ZRANB2 (Zinc finger Ran-binding domain-containing protein 2) in Sus scrofa [Q19QU3]

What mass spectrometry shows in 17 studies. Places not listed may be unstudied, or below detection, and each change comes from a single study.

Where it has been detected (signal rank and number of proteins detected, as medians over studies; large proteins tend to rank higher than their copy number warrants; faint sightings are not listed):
endometrium | #1200 of 5100 (1 study)
pituitary gland | #1700 of 6400 (1 study)
lung | #1500 of 4600 (1 study)
peripheral blood mononuclear cells | #1200 of 2800 (1 study)
granulosa cells | #1400 of 3700 (2 studies, 910 to 1900)
pancreas | #1900 of 6500 (2 studies, 1800 to 2000)
liver | #1900 of 5600 (1 study)
distal colon | #1600 of 3200 (1 study)
anterior pituitary cells | #2500 of 6400 (1 study)
pancreatic ductal organoids | #2800 of 8300 (1 study)
longissimus dorsi muscle | #2400 of 5100 (1 study)
caudate nucleus | #2600 of 5100 (1 study)
lung | #2400 of 4200 (2 studies, 1600 to 3100)
proximal colon | #2100 of 3500 (1 study)
left atrium | #3000 of 5200 (1 study)
right atrium | #3000 of 5200 (1 study)
right ventricle | #3000 of 5000 (1 study)
left ventricle | #3000 of 5000 (1 study)
cerebral cortex | #3100 of 4600 (1 study)

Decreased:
longissimus dorsi muscle of large-body Lijiang pigs; 6 months vs 0 months old, large-body Lijiang pigs: 2.4× (n=3)